## Protein abundance in mock-transduced human HEK-293T cells at 12 hours (1 to 196 of 785)

Human embryonic kidney HEK-293T cells were exposed to a mock pseudovirion preparation in polybrene-containing medium and harvested 12 hours later. They serve as the control for cells transduced with HIV-1 or HIV-2 pseudovirions, which are replication-defective particles that enter cells and complete the early steps of infection without spreading. Whole-cell lysates were analysed by gel-based LC-MS/MS.

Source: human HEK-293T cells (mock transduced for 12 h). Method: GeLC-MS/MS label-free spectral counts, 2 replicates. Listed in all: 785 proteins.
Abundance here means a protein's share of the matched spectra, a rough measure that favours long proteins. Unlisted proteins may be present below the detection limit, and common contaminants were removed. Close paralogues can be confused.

ACTB (Actin, cytoplasmic 1): 52000 ppm; HSPD1 (60 kDa heat shock protein, mitochondrial): 41000 ppm; ENO1 (Alpha-enolase): 21000 ppm; ALDOA (Fructose-bisphosphate aldolase A): 18000 ppm; EEF2 (Elongation factor 2): 12000 ppm; NPM1 (Nucleophosmin): 12000 ppm; HSPA1A/HSPA1B (Heat shock 70 kDa protein 1A): 11000 ppm; EEF1A1/EEF1A1P5 (Elongation factor 1-alpha 1): 11000 ppm; H1-4 (Histone H1.4): 10000 ppm; HSPA8 (Heat shock cognate 71 kDa protein): 10000 ppm; H2AC12/H2AC11/H2AC18 (Histone H2A type 1-H): 9400 ppm.
CKB (Creatine kinase B-type): 9100 ppm; NONO (Non-POU domain-containing octamer-binding protein): 9000 ppm; HNRNPA2B1 (Heterogeneous nuclear ribonucleoproteins A2/B1): 8900 ppm; NCL (Nucleolin): 8700 ppm; H2BC5 (Histone H2B type 1-D): 8200 ppm; PPIA (Peptidyl-prolyl cis-trans isomerase A): 8100 ppm; SFPQ (Splicing factor, proline- and glutamine-rich): 7300 ppm; PKM (Pyruvate kinase PKM): 7100 ppm; HNRNPM (Heterogeneous nuclear ribonucleoprotein M): 7000 ppm; GAPDH (Glyceraldehyde-3-phosphate dehydrogenase): 6400 ppm; VIM (Vimentin): 6300 ppm.
PDIA3 (Protein disulfide-isomerase A3): 6200 ppm; YWHAZ (14-3-3 protein zeta/delta): 6100 ppm; KHSRP (Far upstream element-binding protein 2): 6100 ppm; TRIM28 (Transcription intermediary factor 1-beta): 6000 ppm; HNRNPK (Heterogeneous nuclear ribonucleoprotein K): 6000 ppm; ATP5F1A (ATP synthase F(1) complex subunit alpha, mitochondrial): 5400 ppm; RPL5 (Large ribosomal subunit protein uL18): 5300 ppm; ATP5F1B (ATP synthase F(1) complex subunit beta, mitochondrial): 5200 ppm; UBA52 (Ubiquitin-ribosomal protein eL40 fusion protein): 5100 ppm; HSPA5 (Endoplasmic reticulum chaperone BiP): 5100 ppm; MDH2 (Malate dehydrogenase, mitochondrial): 4900 ppm.
PHGDH (D-3-phosphoglycerate dehydrogenase): 4900 ppm; HSPA9 (Stress-70 protein, mitochondrial): 4900 ppm; FLNA (Filamin-A): 4600 ppm; EIF3A (Eukaryotic translation initiation factor 3 subunit A): 4500 ppm; HNRNPA1 (Heterogeneous nuclear ribonucleoprotein A1): 4500 ppm; HNRNPU (Heterogeneous nuclear ribonucleoprotein U): 4400 ppm; MYH9 (Myosin-9): 4400 ppm; EEF1G (Elongation factor 1-gamma): 4400 ppm; VCP (Transitional endoplasmic reticulum ATPase): 4400 ppm; STIP1 (Stress-induced-phosphoprotein 1): 4400 ppm; EIF4A1 (Eukaryotic initiation factor 4A-I): 4300 ppm.
CCT3 (T-complex protein 1 subunit gamma): 4300 ppm; CFL1 (Cofilin-1): 4300 ppm; RPS12 (Small ribosomal subunit protein eS12): 4200 ppm; PCBP1 (Poly(rC)-binding protein 1): 4100 ppm; TUBB (Tubulin beta chain): 4100 ppm; PRDX1 (Peroxiredoxin-1): 4100 ppm; LDHB (L-lactate dehydrogenase B chain): 4000 ppm; RPL6 (Large ribosomal subunit protein eL6): 3800 ppm; H4C1 (Histone H4): 3800 ppm; DDX17 (Probable ATP-dependent RNA helicase DDX17): 3800 ppm; RPL24 (Large ribosomal subunit protein eL24): 3800 ppm.
TKT (Transketolase): 3700 ppm; TPI1 (Triosephosphate isomerase): 3600 ppm; RPL4 (Large ribosomal subunit protein uL4): 3600 ppm; HNRNPC (Heterogeneous nuclear ribonucleoproteins C1/C2): 3600 ppm; PARP1 (Poly [ADP-ribose] polymerase 1): 3500 ppm; HMGB1 (High mobility group protein B1): 3500 ppm; UBA1 (Ubiquitin-like modifier-activating enzyme 1): 3500 ppm; YWHAQ (14-3-3 protein theta): 3500 ppm; EEF1D (Elongation factor 1-delta): 3400 ppm; TUBA1B (Tubulin alpha-1B chain): 3400 ppm; SRRM2 (Serine/arginine repetitive matrix protein 2): 3400 ppm.
YWHAE (14-3-3 protein epsilon): 3200 ppm; RPS5 (Small ribosomal subunit protein uS7): 3100 ppm; PGAM1 (Phosphoglycerate mutase 1): 3000 ppm; PA2G4 (Proliferation-associated protein 2G4): 3000 ppm; PGK1 (Phosphoglycerate kinase 1): 3000 ppm; SRSF1 (Serine/arginine-rich splicing factor 1): 2900 ppm; HSP90AB1 (Heat shock protein HSP 90-beta): 2900 ppm; H3C15 (Histone H3.2): 2800 ppm; AK2 (Adenylate kinase 2, mitochondrial): 2800 ppm; CCT8 (T-complex protein 1 subunit theta): 2700 ppm; YWHAB (14-3-3 protein beta/alpha): 2700 ppm.
HNRNPD (Heterogeneous nuclear ribonucleoprotein D0): 2700 ppm; HNRNPDL (Heterogeneous nuclear ribonucleoprotein D-like): 2700 ppm; RPS14 (Small ribosomal subunit protein uS11): 2700 ppm; EIF4G1 (Eukaryotic translation initiation factor 4 gamma 1): 2700 ppm; ACTG1 (Actin, cytoplasmic 2): 2700 ppm; RBMX (RNA-binding motif protein, X chromosome): 2600 ppm; FUBP1 (Far upstream element-binding protein 1): 2600 ppm; YBX1 (Y-box-binding protein 1): 2600 ppm; PTBP1 (Polypyrimidine tract-binding protein 1): 2500 ppm; SF3B2 (Splicing factor 3B subunit 2): 2500 ppm; RPL3 (Large ribosomal subunit protein uL3): 2400 ppm.
SRSF2 (Serine/arginine-rich splicing factor 2): 2400 ppm; RPL13 (Large ribosomal subunit protein eL13): 2400 ppm; RPL19 (Large ribosomal subunit protein eL19): 2400 ppm; H1-2 (Histone H1.2): 2400 ppm; RPS6 (Small ribosomal subunit protein eS6): 2300 ppm; RPL26 (Large ribosomal subunit protein uL24): 2300 ppm; RPS3A (Small ribosomal subunit protein eS1): 2300 ppm; CCT2 (T-complex protein 1 subunit beta): 2300 ppm; RPL17 (Large ribosomal subunit protein uL22): 2300 ppm; CACYBP (Calcyclin-binding protein): 2200 ppm; RPSA (Small ribosomal subunit protein uS2): 2200 ppm.
ATP1A1 (Sodium/potassium-transporting ATPase subunit alpha-1): 2200 ppm; RPS8 (Small ribosomal subunit protein eS8): 2200 ppm; ACTN4 (Alpha-actinin-4): 2100 ppm; CCT5 (T-complex protein 1 subunit epsilon): 2100 ppm; XRCC6 (X-ray repair cross-complementing protein 6): 2100 ppm; HNRNPR (Heterogeneous nuclear ribonucleoprotein R): 2000 ppm; PHB (Prohibitin): 2000 ppm; HNRNPA3 (Heterogeneous nuclear ribonucleoprotein A3): 2000 ppm; RPS11 (Small ribosomal subunit protein uS17): 2000 ppm; PCNA (Proliferating cell nuclear antigen): 2000 ppm; RPL8 (Large ribosomal subunit protein uL2): 2000 ppm.
RPL11 (Large ribosomal subunit protein uL5): 2000 ppm; HNRNPH1 (Heterogeneous nuclear ribonucleoprotein H): 2000 ppm; ST13 (Hsc70-interacting protein): 1900 ppm; AMY1A/AMY1B/AMY1C (Alpha-amylase 1A): 1900 ppm; SNW1 (SNW domain-containing protein 1): 1900 ppm; AHCY (Adenosylhomocysteinase): 1900 ppm; RUVBL2 (RuvB-like 2): 1900 ppm; RPS19 (Small ribosomal subunit protein eS19): 1900 ppm; RPS20 (Small ribosomal subunit protein uS10): 1900 ppm; PSMA1 (Proteasome subunit alpha type-1): 1900 ppm; RAN (GTP-binding nuclear protein Ran): 1900 ppm.
RPL14 (Large ribosomal subunit protein eL14): 1900 ppm; RPL23 (Large ribosomal subunit protein uL14): 1800 ppm; PLS3 (Plastin-3): 1800 ppm; P4HB (Protein disulfide-isomerase): 1800 ppm; RPL12 (Large ribosomal subunit protein uL11): 1800 ppm; RANBP1 (Ran-specific GTPase-activating protein): 1800 ppm; DDX5 (Probable ATP-dependent RNA helicase DDX5): 1800 ppm; SNRPA (U1 small nuclear ribonucleoprotein A): 1800 ppm; HNRNPAB (Heterogeneous nuclear ribonucleoprotein A/B): 1800 ppm; TPR (Nucleoprotein TPR): 1800 ppm; TLN1 (Talin-1): 1800 ppm.
EIF5A (Eukaryotic translation initiation factor 5A-1): 1800 ppm; EZR (Ezrin): 1700 ppm; PGRMC1 (Membrane-associated progesterone receptor component 1): 1700 ppm; ILF3 (Interleukin enhancer-binding factor 3): 1700 ppm; CCT4 (T-complex protein 1 subunit delta): 1700 ppm; MIF (Macrophage migration inhibitory factor): 1700 ppm; PDIA4 (Protein disulfide-isomerase A4): 1700 ppm; HSP90AA1 (Heat shock protein HSP 90-alpha): 1700 ppm; SRSF3 (Serine/arginine-rich splicing factor 3): 1700 ppm; TUBB4B (Tubulin beta-4B chain): 1700 ppm; TPM4 (Tropomyosin alpha-4 chain): 1600 ppm.
PAICS (Bifunctional phosphoribosylaminoimidazole carboxylase/phosphoribosylaminoimidazole succinocarboxamide synthetase): 1600 ppm; MATR3 (Matrin-3): 1600 ppm; CDC37 (Hsp90 co-chaperone Cdc37): 1600 ppm; SUPT16H (FACT complex subunit SPT16): 1600 ppm; GANAB (Neutral alpha-glucosidase AB): 1600 ppm; RPS7 (Small ribosomal subunit protein eS7): 1600 ppm; PFAS (Phosphoribosylformylglycinamidine synthase): 1600 ppm; VCL (Vinculin): 1600 ppm; PFN1 (Profilin-1): 1600 ppm; RPL7 (Large ribosomal subunit protein uL30): 1500 ppm; LUC7L2 (Putative RNA-binding protein Luc7-like 2): 1500 ppm.
EEF1B2 (Elongation factor 1-beta): 1500 ppm; SF1 (Splicing factor 1): 1500 ppm; HSP90B1 (Endoplasmin): 1500 ppm; AMOT (Angiomotin): 1500 ppm; DHX9 (ATP-dependent RNA helicase A): 1500 ppm; IMPDH2 (Inosine-5'-monophosphate dehydrogenase 2): 1500 ppm; CCT7 (T-complex protein 1 subunit eta): 1500 ppm; ERP29 (Endoplasmic reticulum resident protein 29): 1500 ppm; NUMA1 (Nuclear mitotic apparatus protein 1): 1500 ppm; RRBP1 (Ribosome-binding protein 1): 1400 ppm; TALDO1 (Transaldolase): 1400 ppm.
MTHFD1 (C-1-tetrahydrofolate synthase, cytoplasmic): 1400 ppm; RPS17 (Small ribosomal subunit protein eS17): 1400 ppm; HNRNPA0 (Heterogeneous nuclear ribonucleoprotein A0): 1400 ppm; RPL7A (Large ribosomal subunit protein eL8): 1400 ppm; PRDX6 (Peroxiredoxin-6): 1400 ppm; U2AF2 (Splicing factor U2AF 65 kDa subunit): 1400 ppm; LDHA (L-lactate dehydrogenase A chain): 1400 ppm; THRAP3 (Thyroid hormone receptor-associated protein 3): 1400 ppm; CAPZA1 (F-actin-capping protein subunit alpha-1): 1400 ppm; ERH (Enhancer of rudimentary homolog): 1300 ppm; DUT (Deoxyuridine 5'-triphosphate nucleotidohydrolase, mitochondrial): 1300 ppm.
H2AZ1 (Histone H2A.Z): 1300 ppm; NUDC (Nuclear migration protein nudC): 1300 ppm; SRSF5 (Serine/arginine-rich splicing factor 5): 1300 ppm; SLC25A5 (ADP/ATP translocase 2): 1300 ppm; KHDRBS1 (KH domain-containing, RNA-binding, signal transduction-associated protein 1): 1300 ppm; HMGB2 (High mobility group protein B2): 1300 ppm; EPRS1 (Bifunctional glutamate/proline--tRNA ligase): 1300 ppm; SRSF6 (Serine/arginine-rich splicing factor 6): 1300 ppm; RPL18 (Large ribosomal subunit protein eL18): 1300 ppm; CBX3 (Chromobox protein homolog 3): 1300 ppm; RHOA (Transforming protein RhoA): 1300 ppm.
SF3B1 (Splicing factor 3B subunit 1): 1200 ppm; SMC1A (Structural maintenance of chromosomes protein 1A): 1200 ppm; RARS1 (Arginine--tRNA ligase, cytoplasmic): 1200 ppm; QKI (KH domain-containing RNA-binding protein QKI): 1200 ppm; CAPZB (F-actin-capping protein subunit beta): 1200 ppm; SF3A1 (Splicing factor 3A subunit 1): 1200 ppm; LARP1 (La-related protein 1): 1200 ppm; VARS1 (Valine--tRNA ligase): 1200 ppm; CALR (Calreticulin): 1200 ppm.

The top of the list is made up of cytoplasmic actin, mitochondrial HSP60, glycolytic enzymes (enolase, aldolase, pyruvate kinase), elongation factors, histones and hnRNP splicing proteins, as expected for a proliferating cell line. Brain-type creatine kinase (CKB) ranks high, which fits the neuronal-like features of HEK-293 cells. Beta and gamma cytoplasmic actin share most of their peptides, so the isoform named is somewhat arbitrary.